## Human plasma lipids 2 hours after versus before a borage-oil meal

Healthy adults ate a test meal containing borage oil, a rich source of gamma-linolenic acid (GLA, 18:3n6), an omega-6 fatty acid that the body converts to dihomo-gamma-linolenic acid. Their plasma 2 hours later was compared with fasting plasma from just before the meal, using reversed-phase LC-MS lipidomics in positive mode. Dietary fat appears in blood as triacylglycerols carried by chylomicrons.

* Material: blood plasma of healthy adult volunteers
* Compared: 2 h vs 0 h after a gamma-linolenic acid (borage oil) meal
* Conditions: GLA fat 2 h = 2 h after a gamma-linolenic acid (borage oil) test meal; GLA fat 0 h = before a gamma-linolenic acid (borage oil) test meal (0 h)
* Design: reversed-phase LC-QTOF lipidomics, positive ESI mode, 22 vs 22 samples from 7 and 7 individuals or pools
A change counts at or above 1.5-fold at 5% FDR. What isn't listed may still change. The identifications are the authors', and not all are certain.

Of 251 compounds compared, 54 were higher and none lower in “GLA fat 2 h” than in “GLA fat 0 h”.

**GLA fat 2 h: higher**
TG 54:9: 55-fold, q=0.0005; TG 48:5: 50-fold, q=6e-05; TG 42:2: 43-fold, q=6e-05; TG 48:4: 26-fold, q=0.0003; TG 54:8: 26-fold, q=0.0001; TG 48:6: 23-fold, q=7e-05; TG 60:4: 22-fold, q=6e-05; TG 58:4: 21-fold, q=7e-05; TG 42:3: 19-fold, q=7e-05; TG 60:3: 15-fold, q=6e-05; TG 46:3: 14-fold, q=0.0003; TG 62:4: 14-fold, q=0.0005; TG 58:3: 13-fold, q=7e-05; TG 46:2: 12-fold, q=0.0008; TG 44:2: 12-fold, q=0.0004; TG 42:1: 12-fold, q=0.0003; TG 60:6: 11-fold, q=0.0003; TG 54:7: 11-fold, q=0.0008; TG 58:5: 10-fold, q=0.0003; TG 52:6: 9.6-fold, q=0.001; TG 60:5: 8.9-fold, q=0.0001.
TG 62:3: 8.7-fold, q=0.0003; TG 50:6: 8.5-fold, q=0.0006; TG 48:3: 7.9-fold, q=0.002; TG 46:4: 7.8-fold, q=0.0009; TG 56:2: 6.8-fold, q=0.0004; TG 46:5: 6.6-fold, q=0.0005; TG 50:5: 6.5-fold, q=0.004; TG 58:2: 6.3-fold, q=0.0002; TG 56:3: 6.3-fold, q=0.0007; TG 44:0: 6.2-fold, q=0.001; TG 44:1: 6-fold, q=0.003; TG 64:3: 5.9-fold, q=0.0009; TG 46:1: 5.8-fold, q=0.006; TG 60:2: 5.7-fold, q=0.0008; TG 42:0: 5.2-fold, q=0.001; TG 40:1: 5-fold, q=0.0004; TG 40:0: 4.9-fold, q=0.0005; TG 56:4: 4.5-fold, q=0.001; TG 56:1: 4.4-fold, q=0.002; TG 54:6: 4.2-fold, q=0.01; TG 59:3: 4.1-fold, q=0.004.
TG 58:6: 3.6-fold, q=0.006; TG 52:5: 3.5-fold, q=0.04; TG 62:2: 3.3-fold, q=0.007; TG 58:1: 3.2-fold, q=0.006; TG 56:9: 3.1-fold, q=0.01; TG 56:10: 2.9-fold, q=0.003; TG 54:1: 2.6-fold, q=0.05; TG 56:0: 2.4-fold, q=0.01; TG 57:2: 2.1-fold, q=0.04; DG 36:5: 2-fold, q=0.01; PE 36:1: 1.7-fold, q=0.03; LPE 18:2: 1.7-fold, q=0.02.

The top rise, TG 54:9, has the composition of a triacylglycerol carrying three 18:3 chains, and other highly unsaturated species (TG 54:8, TG 48:6, TG 60:4) follow, matching a GLA-rich oil. Short-chain triacylglycerols such as TG 42:2 and TG 48:4 also rise, as they do after the control meal, so they likely reflect the meal as a whole rather than the borage oil alone. Sum compositions cannot tell GLA from alpha-linolenic acid. The 22 replicates per group are repeat test days from 7 volunteers.